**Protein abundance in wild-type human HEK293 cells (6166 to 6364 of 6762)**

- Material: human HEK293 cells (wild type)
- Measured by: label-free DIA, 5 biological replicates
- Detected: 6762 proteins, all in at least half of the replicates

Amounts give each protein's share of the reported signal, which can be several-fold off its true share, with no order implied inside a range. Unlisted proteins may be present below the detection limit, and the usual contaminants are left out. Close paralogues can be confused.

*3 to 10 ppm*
ABHD6 (Monoacylglycerol lipase ABHD6) [Q9BV23]; ACAD10 (Acyl-CoA dehydrogenase family member 10) [Q6JQN1]; ADARB1 (Double-stranded RNA-specific editase 1) [P78563]; AEN (Apoptosis-enhancing nuclease) [Q8WTP8]; AGAP1 (Arf-GAP with GTPase, ANK repeat and PH domain-containing protein 1) [Q9UPQ3]; AGGF1 (Angiogenic factor with G patch and FHA domains 1) [Q8N302]; AKAP11 (A-kinase anchor protein 11) [Q9UKA4]; AKIRIN2 (Akirin-2) [Q53H80]; ALKBH1 (Nucleic acid dioxygenase ALKBH1) [Q13686]; ALKBH6 (Probable RNA/DNA demethylase ALKBH6) [Q3KRA9]; AMOTL1 (Angiomotin-like protein 1) [Q8IY63]; ANKRD39 (Ankyrin repeat domain-containing protein 39) [Q53RE8]; ARHGEF6 (Rho guanine nucleotide exchange factor 6) [Q15052]; AS3MT (Arsenite methyltransferase) [Q9HBK9]; ATF3 (Cyclic AMP-dependent transcription factor ATF-3) [P18847].
BIRC2 (Baculoviral IAP repeat-containing protein 2) [Q13490]; BNIP2 (BCL2/adenovirus E1B 19 kDa protein-interacting protein 2) [Q12982]; BRF1 (Transcription factor IIIB 90 kDa subunit) [Q92994]; BRSK2 (Serine/threonine-protein kinase BRSK2) [Q8IWQ3]; C11orf96 (Uncharacterized protein C11orf96) [Q7Z7L8]; CACHD1 (VWFA and cache domain-containing protein 1) [Q5VU97]; CARMIL2 (Capping protein, Arp2/3 and myosin-I linker protein 2) [Q6F5E8]; CD99 (CD99 antigen) [P14209]; CD99L2 (CD99 antigen-like protein 2) [Q8TCZ2]; CENPI (Centromere protein I) [Q92674]; CHKA (Choline kinase alpha) [P35790]; CLK4 (Dual specificity protein kinase CLK4) [Q9HAZ1]; CNNM1 (Metal transporter CNNM1) [Q9NRU3]; CNTNAP1 (Contactin-associated protein 1) [P78357]; CPPED1 (Serine/threonine-protein phosphatase CPPED1) [Q9BRF8].
CPS1 (Carbamoyl-phosphate synthase [ammonia], mitochondrial) [P31327]; CRYBG3 (Very large A-kinase anchor protein) [Q68DQ2]; DCAF10 (DDB1- and CUL4-associated factor 10) [Q5QP82]; DCAF15 (DDB1- and CUL4-associated factor 15) [Q66K64]; DEAF1 (Deformed epidermal autoregulatory factor 1 homolog) [O75398]; DEPDC1B (DEP domain-containing protein 1B) [Q8WUY9]; DGUOK (Deoxyguanosine kinase, mitochondrial) [Q16854]; DMWD (Dystrophia myotonica WD repeat-containing protein) [Q09019]; DPP8 (Dipeptidyl peptidase 8) [Q6V1X1]; EDIL3 (EGF-like repeat and discoidin I-like domain-containing protein 3) [O43854]; EFCAB14 (EF-hand calcium-binding domain-containing protein 14) [O75071]; EFR3A (Protein EFR3 homolog A) [Q14156]; EOGT (EGF domain-specific O-linked N-acetylglucosamine transferase) [Q5NDL2]; EPHX4 (Epoxide hydrolase 4) [Q8IUS5]; EVL (Ena/VASP-like protein) [Q9UI08].
FAM193A (Protein FAM193A) [P78312]; FAM76A (Protein FAM76A) [Q8TAV0]; FAM83G (Protein FAM83G) [A6ND36]; FANCA (Fanconi anemia group A protein) [O15360]; FAS (Tumor necrosis factor receptor superfamily member 6) [P25445]; FBLIM1 (Filamin-binding LIM protein 1) [Q8WUP2]; GABPB1 (GA-binding protein subunit beta-1) [Q06547]; GATA4 (Transcription factor GATA-4) [P43694]; GBA2 (Non-lysosomal glucosylceramidase) [Q9HCG7]; GCC1 (GRIP and coiled-coil domain-containing protein 1) [Q96CN9]; GLCCI1 (Glucocorticoid-induced transcript 1 protein) [Q86VQ1]; GMPR (GMP reductase 1) [P36959]; GNAZ (Guanine nucleotide-binding protein G(z) subunit alpha) [P19086]; GORASP1 (Golgi reassembly-stacking protein 1) [Q9BQQ3]; GPBP1 (Vasculin) [Q86WP2].
GPBP1L1 (Vasculin-like protein 1) [Q9HC44]; GPR108 (Protein GPR108) [Q9NPR9]; HASPIN (Serine/threonine-protein kinase haspin) [Q8TF76]; HEMK2 (Methyltransferase HEMK2) [Q9Y5N5]; HES1 (Transcription factor HES-1) [Q14469]; HID1 (Protein HID1) [Q8IV36]; HMGN4 (High mobility group nucleosome-binding domain-containing protein 4) [O00479]; HOXD11 (Homeobox protein Hox-D11) [P31277]; HS6ST2 (Heparan-sulfate 6-O-sulfotransferase 2) [Q96MM7]; IFT57 (Intraflagellar transport protein 57 homolog) [Q9NWB7]; INPP4A (Inositol polyphosphate-4-phosphatase type I A) [Q96PE3]; IRAK4 (Interleukin-1 receptor-associated kinase 4) [Q9NWZ3]; ITPRIP (Inositol 1,4,5-trisphosphate receptor-interacting protein) [Q8IWB1]; KANSL3 (KAT8 regulatory NSL complex subunit 3) [Q9P2N6]; KAT5 (Histone acetyltransferase KAT5) [Q92993].
KAZN (Kazrin) [Q674X7]; KCTD1 (BTB/POZ domain-containing protein KCTD1) [Q719H9]; KLHL26 (Kelch-like protein 26) [Q53HC5]; KLHL7 (Kelch-like protein 7) [Q8IXQ5]; KPTN (KICSTOR complex protein kaptin) [Q9Y664]; LARP1B (La-related protein 1B) [Q659C4]; LDAH (Lipid droplet-associated hydrolase) [Q9H6V9]; LHPP (Phospholysine phosphohistidine inorganic pyrophosphate phosphatase) [Q9H008]; LIN37 (Protein lin-37 homolog) [Q96GY3]; LIN54 (Protein lin-54 homolog) [Q6MZP7]; LRP8 (Low-density lipoprotein receptor-related protein 8) [Q14114]; LRRC20 (Leucine-rich repeat-containing protein 20) [Q8TCA0]; LYSMD3 (LysM and putative peptidoglycan-binding domain-containing protein 3) [Q7Z3D4]; MACIR (Macrophage immunometabolism regulator) [Q96GV9]; MAP1A (Microtubule-associated protein 1A) [P78559].
MAPK8 (Mitogen-activated protein kinase 8) [P45983]; MCM9 (DNA helicase MCM9) [Q9NXL9]; MDK (Midkine) [P21741]; MED31 (Mediator of RNA polymerase II transcription subunit 31) [Q9Y3C7]; MLLT10 (Protein AF-10) [P55197]; MRTFA (Myocardin-related transcription factor A) [Q969V6]; MSANTD7 (Myb/SANT-like DNA-binding domain-containing protein 7) [A0A1W2PQ72]; MTM1 (Myotubularin) [Q13496]; MVB12B (Multivesicular body subunit 12B) [Q9H7P6]; MXRA7 (Matrix-remodeling-associated protein 7) [P84157]; MYBL2 (Myb-related protein B) [P10244]; N4BP1 (NEDD4-binding protein 1) [O75113]; NAT1 (Arylamine N-acetyltransferase 1) [P18440]; NCOA2 (Nuclear receptor coactivator 2) [Q15596]; NEK1 (Serine/threonine-protein kinase Nek1) [Q96PY6].
NES (Nestin) [P48681]; NET1 (Neuroepithelial cell-transforming gene 1 protein) [Q7Z628]; NFATC3 (Nuclear factor of activated T-cells, cytoplasmic 3) [Q12968]; NFYA (Nuclear transcription factor Y subunit alpha) [P23511]; NOTCH1 (Neurogenic locus notch homolog protein 1) [P46531]; NPRL3 (GATOR1 complex protein NPRL3) [Q12980]; OXLD1 (Oxidoreductase-like domain-containing protein 1) [Q5BKU9]; PABIR1 (PPP2R1A-PPP2R2A-interacting phosphatase regulator 1) [Q96E09]; PAN3 (PAN2-PAN3 deadenylation complex subunit PAN3) [Q58A45]; PARP12 (Protein mono-ADP-ribosyltransferase PARP12) [Q9H0J9]; PARP16 (Protein mono-ADP-ribosyltransferase PARP16) [Q8N5Y8]; PCGF3 (Polycomb group RING finger protein 3) [Q3KNV8]; PDE3B (cGMP-inhibited 3',5'-cyclic phosphodiesterase 3B) [Q13370]; PEAK1 (Inactive tyrosine-protein kinase PEAK1) [Q9H792]; PGAP4 (GPI-N-acetylgalactosamine transferase PGAP4) [Q9BRR3].
PHC3 (Polyhomeotic-like protein 3) [Q8NDX5]; PHF12 (PHD finger protein 12) [Q96QT6]; PIK3R3 (Phosphatidylinositol 3-kinase regulatory subunit gamma) [Q92569]; PJA2 (E3 ubiquitin-protein ligase Praja-2) [O43164]; PLEKHG2 (Pleckstrin homology domain-containing family G member 2) [Q9H7P9]; PLSCR1 (Phospholipid scramblase 1) [O15162]; PLXNA3 (Plexin-A3) [P51805]; POGK (Pogo transposable element with KRAB domain) [Q9P215]; PPP1R18 (Phostensin) [Q6NYC8]; PPP1R3E (Protein phosphatase 1 regulatory subunit 3E) [Q9H7J1]; PRKAR1B (cAMP-dependent protein kinase type I-beta regulatory subunit) [P31321]; PRKCH (Protein kinase C eta type) [P24723]; PRKD3 (Serine/threonine-protein kinase D3) [O94806]; PROSER3 (Proline and serine-rich protein 3) [Q2NL68]; PTOV1 (Prostate tumor-overexpressed gene 1 protein) [Q86YD1].
PTPN12 (Tyrosine-protein phosphatase non-receptor type 12) [Q05209]; PTPN3 (Tyrosine-protein phosphatase non-receptor type 3) [P26045]; PWWP3A (PWWP domain-containing DNA repair factor 3A) [Q2TAK8]; RAB3IP (Rab-3A-interacting protein) [Q96QF0]; RASSF8 (Ras association domain-containing protein 8) [Q8NHQ8]; RBPMS2 (RNA-binding protein with multiple splicing 2) [Q6ZRY4]; RGPD5 (RANBP2-like and GRIP domain-containing protein 5/6) [Q99666]; RMI1 (RecQ-mediated genome instability protein 1) [Q9H9A7]; RNF31 (E3 ubiquitin-protein ligase RNF31) [Q96EP0]; RP9 (Retinitis pigmentosa 9 protein) [Q8TA86]; RPL26L1 (Ribosomal protein uL24-like) [Q9UNX3]; RTTN (Rotatin) [Q86VV8]; RUFY2 (RUN and FYVE domain-containing protein 2) [Q8WXA3]; SALL2 (Sal-like protein 2) [Q9Y467]; SCMH1 (Polycomb protein SCMH1) [Q96GD3].
SERGEF (Secretion-regulating guanine nucleotide exchange factor) [Q9UGK8]; SESN1 (Sestrin-1) [Q9Y6P5]; SGO2 (Shugoshin 2) [Q562F6]; SH3PXD2B (SH3 and PX domain-containing protein 2B) [A1X283]; SHCBP1 (SHC SH2 domain-binding protein 1) [Q8NEM2]; SIMC1 (SUMO-interacting motif-containing protein 1) [Q8NDZ2]; SKA1 (SKA complex subunit 1) [Q96BD8]; SMARCAL1 (SWI/SNF-related matrix-associated actin-dependent regulator of chromatin subfamily A-like protein 1) [Q9NZC9]; SMARCD3 (SWI/SNF-related matrix-associated actin-dependent regulator of chromatin subfamily D member 3) [Q6STE5]; SMCR8 (Guanine nucleotide exchange protein SMCR8) [Q8TEV9]; SMYD2 (N-lysine methyltransferase SMYD2) [Q9NRG4]; SMYD3 (Histone-lysine N-methyltransferase SMYD3) [Q9H7B4]; SORL1 (Sortilin-related receptor) [Q92673]; SP3 (Transcription factor Sp3) [Q02447]; STAMBPL1 (AMSH-like protease) [Q96FJ0].
SULT1A3/SULT1A4 (Sulfotransferase 1A3) [P0DMM9]; SYNE1 (Nesprin-1) [Q8NF91]; TAF1C (TATA box-binding protein-associated factor RNA polymerase I subunit C) [Q15572]; TANC2 (Protein TANC2) [Q9HCD6]; TBC1D22B (TBC1 domain family member 22B) [Q9NU19]; TBC1D7 (TBC1 domain family member 7) [Q9P0N9]; TECPR1 (Tectonin beta-propeller repeat-containing protein 1) [Q7Z6L1]; TEPSIN (AP-4 complex accessory subunit Tepsin) [Q96N21]; THAP11 (THAP domain-containing protein 11) [Q96EK4]; THTPA (Thiamine-triphosphatase) [Q9BU02]; TICRR (Treslin) [Q7Z2Z1]; TLK1 (Serine/threonine-protein kinase tousled-like 1) [Q9UKI8]; TMEM135 (Transmembrane protein 135) [Q86UB9]; TP53I11 (Tumor protein p53-inducible protein 11) [O14683]; TPGS1 (Tubulin polyglutamylase complex subunit 1) [Q6ZTW0].
TRAPPC9 (Trafficking protein particle complex subunit 9) [Q96Q05]; TRMT13 (tRNA:m(4)X modification enzyme TRM13 homolog) [Q9NUP7]; TROAP (Tastin) [Q12815]; TSC22D2 (TSC22 domain family protein 2) [O75157]; TTC39A (Tetratricopeptide repeat protein 39A) [Q5SRH9]; TTI2 (TELO2-interacting protein 2) [Q6NXR4]; TTYH3 (Protein tweety homolog 3) [Q9C0H2]; UBE3D (E3 ubiquitin-protein ligase E3D) [Q7Z6J8]; UBL7 (Ubiquitin-like protein 7) [Q96S82]; USP4 (Ubiquitin carboxyl-terminal hydrolase 4) [Q13107]; VGLL4 (Transcription cofactor vestigial-like protein 4) [Q14135]; ZDHHC18 (Palmitoyltransferase ZDHHC18) [Q9NUE0]; ZFTRAF1 (Zinc finger TRAF-type-containing protein 1) [P0DTL6]; ZNF121 (Zinc finger protein 121) [P58317]; ZNF444 (Zinc finger protein 444) [Q8N0Y2].
ZNF483 (Zinc finger protein 483) [Q8TF39]; ZNF566 (Zinc finger protein 566) [Q969W8]; ZSCAN18 (Zinc finger and SCAN domain-containing protein 18) [Q8TBC5]; ZZZ3 (ZZ-type zinc finger-containing protein 3) [Q8IYH5].